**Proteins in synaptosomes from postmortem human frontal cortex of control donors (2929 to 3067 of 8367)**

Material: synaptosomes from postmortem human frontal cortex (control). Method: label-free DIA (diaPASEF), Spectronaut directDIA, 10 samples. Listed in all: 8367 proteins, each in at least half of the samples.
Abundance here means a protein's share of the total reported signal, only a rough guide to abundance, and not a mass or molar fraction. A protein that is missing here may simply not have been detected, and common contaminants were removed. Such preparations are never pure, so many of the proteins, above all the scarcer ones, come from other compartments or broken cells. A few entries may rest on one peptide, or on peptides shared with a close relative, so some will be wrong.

2929. STAT5B (Signal transducer and activator of transcription 5B) [28 ppm, known location: cytoplasm and nucleus]
2930. OBSL1 (Obscurin-like protein 1) [28 ppm, known location: cytoplasm and cytoskeleton]
2931. POMGNT2 (Protein O-linked-mannose beta-1,4-N-acetylglucosaminyltransferase 2) [28 ppm, known location: endoplasmic reticulum]
2932. EXOC5 (Exocyst complex component 5) [28 ppm, known location: cytoplasm and midbody]
2933. BCL2L13 (Bcl-2-like protein 13) [28 ppm, known location: mitochondrion and nucleus]
2934. SPIRE1 (Protein spire homolog 1) [28 ppm, known location: cytoplasm and cytoskeleton]
2935. MCTP1 (Multiple C2 and transmembrane domain-containing protein 1) [28 ppm, known location: cytoplasmic vesicle and secretory vesicle]
2936. SCO2 (Protein SCO2 homolog, mitochondrial) [28 ppm, known location: mitochondrion]
2937. GIPC1 (PDZ domain-containing protein GIPC1) [28 ppm, known location: cytoplasm and membrane]
2938. SLC7A8 (Large neutral amino acids transporter small subunit 2) [28 ppm, known location: cell membrane and basolateral cell membrane]
2939. PAK3 (Serine/threonine-protein kinase PAK 3) [28 ppm, known location: cytoplasm]
2940. OXA1L (Mitochondrial inner membrane protein OXA1L) [28 ppm, known location: mitochondrion]
2941. PLCL2 (Inactive phospholipase C-like protein 2) [28 ppm, known location: cytoplasm]
2942. MARK1 (Serine/threonine-protein kinase MARK1) [28 ppm, known location: cell membrane and cytoplasm]
2943. BROX (BRO1 domain-containing protein BROX) [28 ppm, known location: nucleus]
2944. LDHD (Probable D-lactate dehydrogenase, mitochondrial) [28 ppm, known location: mitochondrion]
2945. ATP13A1 (Endoplasmic reticulum transmembrane helix translocase) [28 ppm, known location: endoplasmic reticulum]
2946. ARHGAP32 (Rho GTPase-activating protein 32) [28 ppm, known location: postsynaptic density and cell projection]
2947. MOGS (Mannosyl-oligosaccharide glucosidase) [28 ppm, known location: endoplasmic reticulum]
2948. GOSR2 (Golgi SNAP receptor complex member 2) [28 ppm, known location: Golgi and endoplasmic reticulum]
2949. MRPL46 (Large ribosomal subunit protein mL46) [28 ppm, known location: mitochondrion]
2950. MRPL39 (Large ribosomal subunit protein mL39) [28 ppm, known location: mitochondrion]
2951. MPI (Mannose-6-phosphate isomerase) [28 ppm, known location: cytoplasm]
2952. PRUNE1 (Exopolyphosphatase PRUNE1) [28 ppm, known location: cytoplasm and nucleus]
2953. ZFYVE19 (Abscission/NoCut checkpoint regulator) [28 ppm, known location: cytoplasm and cytoskeleton]
2954. TBL2 (Transducin beta-like protein 2) [28 ppm]
2955. SAR1B (Small COPII coat GTPase SAR1B) [27 ppm, known location: endoplasmic reticulum and Golgi]
2956. CD151 (CD151 antigen) [27 ppm, known location: cell membrane]
2957. ATL2 (Atlastin-2) [27 ppm, known location: endoplasmic reticulum]
2958. OLFM2 (Noelin-2) [27 ppm, known location: secreted and synapse]
2959. UCHL5 (Ubiquitin carboxyl-terminal hydrolase isozyme L5) [27 ppm, known location: cytoplasm and nucleus]
2960. RFTN1 (Raftlin) [27 ppm, known location: cell membrane and cytoplasm]
2961. CHCHD2 (Coiled-coil-helix-coiled-coil-helix domain-containing protein 2) [27 ppm, known location: nucleus and mitochondrion]
2962. RALBP1 (RalA-binding protein 1) [27 ppm, known location: cell membrane and cytoplasm]
2963. RAB24 (Ras-related protein Rab-24) [27 ppm, known location: cytoplasm and cytosol]
2964. RABGEF1 (Rab5 GDP/GTP exchange factor) [27 ppm, known location: cytoplasm and early endosome]
2965. GYS1 (Glycogen [starch] synthase, muscle) [27 ppm]
2966. OGFRL1 (Opioid growth factor receptor-like protein 1) [27 ppm]
2967. NUCB1 (Nucleobindin-1) [27 ppm, known location: Golgi and cytoplasm]
2968. PPFIA4 (Liprin-alpha-4) [27 ppm, known location: cytoplasm and cell surface]
2969. FGF1 (Fibroblast growth factor 1) [27 ppm, known location: secreted and cytoplasm]
2970. NT5C (5'(3')-deoxyribonucleotidase, cytosolic type) [27 ppm, known location: cytoplasm]
2971. SDSL (Serine dehydratase-like) [27 ppm]
2972. TMEM43 (Transmembrane protein 43) [27 ppm, known location: endoplasmic reticulum and nucleus]
2973. DCUN1D1 (DCN1-like protein 1) [27 ppm, known location: nucleus and cytoplasm]
2974. POLDIP2 (Polymerase delta-interacting protein 2) [27 ppm, known location: mitochondrion and nucleus]
2975. UBAP2L (Ubiquitin-associated protein 2-like) [27 ppm, known location: nucleus and chromosome]
2976. RAB3B (Ras-related protein Rab-3B) [27 ppm, known location: cell membrane and Golgi]
2977. CACNB1 (Voltage-dependent L-type calcium channel subunit beta-1) [27 ppm, known location: cell membrane and sarcolemma]
2978. RBM3 (RNA-binding protein 3) [27 ppm, known location: nucleus and cytoplasm]
2979. TNC (Tenascin) [27 ppm, known location: secreted and extracellular space]
2980. LPCAT4 (Lysophospholipid acyltransferase LPCAT4) [27 ppm, known location: endoplasmic reticulum]
2981. HMGB3 (High mobility group protein B3) [27 ppm, known location: nucleus and chromosome]
2982. CDH10 (Cadherin-10) [27 ppm, known location: cell membrane]
2983. VMA21 (Vacuolar ATPase assembly integral membrane protein VMA21) [27 ppm, known location: endoplasmic reticulum and cytoplasmic vesicle]
2984. COA6 (Cytochrome c oxidase assembly factor 6 homolog) [27 ppm, known location: mitochondrion]
2985. JAM2 (Junctional adhesion molecule B) [27 ppm, known location: cell membrane and cell junction]
2986. H1-5 (Histone H1.5) [27 ppm, known location: nucleus and chromosome]
2987. SRP72 (Signal recognition particle subunit SRP72) [27 ppm, known location: cytoplasm and endoplasmic reticulum]
2988. PPM1E (Protein phosphatase 1E) [27 ppm, known location: nucleus and cytoplasm]
2989. COPS7B (COP9 signalosome complex subunit 7b) [27 ppm, known location: cytoplasm and nucleus]
2990. HOOK3 (Protein Hook homolog 3) [27 ppm, known location: cytoplasm and cytoskeleton]
2991. VPS25 (Vacuolar protein-sorting-associated protein 25) [27 ppm, known location: cytoplasm and endosome membrane]
2992. PIR (Pirin) [27 ppm, known location: nucleus and cytoplasm]
2993. RAB15 (Ras-related protein Rab-15) [27 ppm, known location: cell membrane]
2994. EIF3J (Eukaryotic translation initiation factor 3 subunit J) [27 ppm, known location: cytoplasm]
2995. STAMBPL1 (AMSH-like protease) [27 ppm]
2996. GSTT1 (Glutathione S-transferase theta-1) [27 ppm, known location: cytoplasm]
2997. HECW2 (E3 ubiquitin-protein ligase HECW2) [27 ppm, known location: cytoplasm and cytoskeleton]
2998. DAB2IP (Disabled homolog 2-interacting protein) [27 ppm, known location: cytoplasm and cell membrane]
2999. KIAA1671 (Uncharacterized protein KIAA1671) [27 ppm]
3000. ABHD12 (Lysophosphatidylserine lipase ABHD12) [27 ppm, known location: endoplasmic reticulum]
3001. CPNE1 (Copine-1) [27 ppm, known location: nucleus and cytoplasm]
3002. STX8 (Syntaxin-8) [27 ppm, known location: membrane]
3003. RASGRF1 (Ras-specific guanine nucleotide-releasing factor 1) [27 ppm]
3004. MRPL22 (Large ribosomal subunit protein uL22m) [27 ppm, known location: mitochondrion]
3005. CHID1 (Chitinase domain-containing protein 1) [27 ppm, known location: secreted and lysosome]
3006. ZMPSTE24 (CAAX prenyl protease 1 homolog) [27 ppm, known location: endoplasmic reticulum and nucleus]
3007. H1-3 (Histone H1.3) [27 ppm, known location: nucleus and chromosome]
3008. TMX3 (Protein disulfide-isomerase TMX3) [27 ppm, known location: endoplasmic reticulum]
3009. ARGLU1 (Arginine and glutamate-rich protein 1) [27 ppm, known location: nucleus and chromosome]
3010. PPCS (Phosphopantothenate--cysteine ligase) [27 ppm]
3011. BTF3 (Transcription factor BTF3) [27 ppm, known location: cytoplasm and nucleus]
3012. NUDT21 (Cleavage and polyadenylation specificity factor subunit 5) [27 ppm, known location: nucleus and cytoplasm]
3013. JAKMIP1 (Janus kinase and microtubule-interacting protein 1) [27 ppm, known location: cytoplasm and cytoskeleton]
3014. SNX25 (Sorting nexin-25) [27 ppm, known location: endosome membrane]
3015. NCK1 (SH2/SH3 adapter protein NCK1) [27 ppm, known location: cytoplasm and endoplasmic reticulum]
3016. PCDHGA6 (Protocadherin gamma-A6) [27 ppm, known location: cell membrane]
3017. PPP1R12C (Protein phosphatase 1 regulatory subunit 12C) [27 ppm, known location: cytoplasm and cytoskeleton]
3018. WASH2P (WAS protein family homolog 2) [27 ppm, known location: early endosome membrane and recycling endosome membrane]
3019. FBXL15 (F-box/LRR-repeat protein 15) [26 ppm, known location: cytoplasm]
3020. DGKE (Diacylglycerol kinase epsilon) [26 ppm, known location: membrane and cytoplasm]
3021. KCNH1 (Voltage-gated delayed rectifier potassium channel KCNH1) [26 ppm, known location: cell membrane and nucleus]
3022. NUDCD3 (NudC domain-containing protein 3) [26 ppm]
3023. EIF3I (Eukaryotic translation initiation factor 3 subunit I) [26 ppm, known location: cytoplasm]
3024. AMDHD2 (N-acetylglucosamine-6-phosphate deacetylase) [26 ppm]
3025. ACACB (Acetyl-CoA carboxylase 2) [26 ppm, known location: mitochondrion]
3026. TBC1D4 (TBC1 domain family member 4) [26 ppm, known location: cytoplasm]
3027. SORL1 (Sortilin-related receptor) [26 ppm, known location: Golgi and endosome membrane]
3028. PLBD2 (Putative phospholipase B-like 2) [26 ppm, known location: lysosome]
3029. TPM2 (Tropomyosin beta chain) [26 ppm, known location: cytoplasm and cytoskeleton]
3030. FAM120A (Constitutive coactivator of PPAR-gamma-like protein 1) [26 ppm, known location: cytoplasm and cell membrane]
3031. ECSIT (Evolutionarily conserved signaling intermediate in Toll pathway, mitochondrial) [26 ppm, known location: cytoplasm and nucleus]
3032. RPLP2 (Large ribosomal subunit protein P2) [26 ppm]
3033. AGT (Angiotensinogen) [26 ppm, known location: secreted]
3034. GABARAP (Gamma-aminobutyric acid receptor-associated protein) [26 ppm, known location: cytoplasmic vesicle and autophagosome membrane]
3035. KIAA1549 (UPF0606 protein KIAA1549) [26 ppm, known location: membrane and cell projection]
3036. AHNAK2 (Protein AHNAK2) [26 ppm, known location: nucleus]
3037. DDX39B (Spliceosome RNA helicase DDX39B) [26 ppm, known location: nucleus and cytoplasm]
3038. LRRFIP2 (Leucine-rich repeat flightless-interacting protein 2) [26 ppm]
3039. SNTB2 (Beta-2-syntrophin) [26 ppm, known location: membrane and cytoplasmic vesicle]
3040. PRKAR1B (cAMP-dependent protein kinase type I-beta regulatory subunit) [26 ppm, known location: cell membrane]
3041. ENPP4 (Bis(5'-adenosyl)-triphosphatase ENPP4) [26 ppm, known location: cell membrane]
3042. ZNF207 (BUB3-interacting and GLEBS motif-containing protein ZNF207) [26 ppm, known location: nucleus and chromosome]
3043. PTPRJ (Receptor-type tyrosine-protein phosphatase eta) [26 ppm, known location: cell membrane and cell projection]
3044. EFCAB3 (EF-hand calcium-binding domain-containing protein 3) [26 ppm]
3045. MGMT (Methylated-DNA--protein-cysteine methyltransferase) [26 ppm, known location: nucleus]
3046. CHMP4A (Charged multivesicular body protein 4a) [26 ppm, known location: cytoplasmic vesicle membrane and late endosome membrane]
3047. TRAPPC5 (Trafficking protein particle complex subunit 5) [26 ppm, known location: Golgi and endoplasmic reticulum]
3048. RNF7 (RING-box protein 2) [26 ppm, known location: cytoplasm and nucleus]
3049. TM7SF2 (Delta(14)-sterol reductase TM7SF2) [26 ppm, known location: microsome membrane and endoplasmic reticulum]
3050. ETF1 (Eukaryotic peptide chain release factor subunit 1) [26 ppm, known location: cytoplasm]
3051. RTN4R (Reticulon-4 receptor) [26 ppm, known location: cell membrane and membrane raft]
3052. RO60 (RNA-binding protein RO60) [26 ppm, known location: cytoplasm]
3053. CLDND1 (Claudin domain-containing protein 1) [26 ppm, known location: cell junction and tight junction]
3054. TMEM178A (Transmembrane protein 178A) [26 ppm, known location: endoplasmic reticulum]
3055. DNAJB14 (DnaJ homolog subfamily B member 14) [26 ppm, known location: endoplasmic reticulum and nucleus]
3056. EXD2 (Exonuclease 3'-5' domain-containing protein 2) [26 ppm, known location: mitochondrion and nucleus]
3057. PREX1 (Phosphatidylinositol 3,4,5-trisphosphate-dependent Rac exchanger 1 protein) [26 ppm, known location: cytoplasm and cytosol]
3058. EMC3 (ER membrane protein complex subunit 3) [26 ppm, known location: endoplasmic reticulum]
3059. ACACA (Acetyl-CoA carboxylase 1) [26 ppm, known location: cytoplasm and cytosol]
3060. VTI1B (Vesicle transport through interaction with t-SNAREs homolog 1B) [26 ppm, known location: early endosome membrane and late endosome membrane]
3061. PPP1R21 (Protein phosphatase 1 regulatory subunit 21) [26 ppm, known location: early endosome]
3062. TXNDC5 (Thioredoxin domain-containing protein 5) [26 ppm, known location: endoplasmic reticulum]
3063. ARHGAP5 (Rho GTPase-activating protein 5) [26 ppm, known location: cytoplasm and cell membrane]
3064. PCBD1 (Pterin-4-alpha-carbinolamine dehydratase) [26 ppm, known location: cytoplasm and nucleus]
3065. USP24 (Ubiquitin carboxyl-terminal hydrolase 24) [26 ppm]
3066. UNC45A (Protein unc-45 homolog A) [26 ppm, known location: cytoplasm and perinuclear region]
3067. SCN1B (Sodium channel regulatory subunit beta-1) [26 ppm, known location: cell membrane and perikaryon]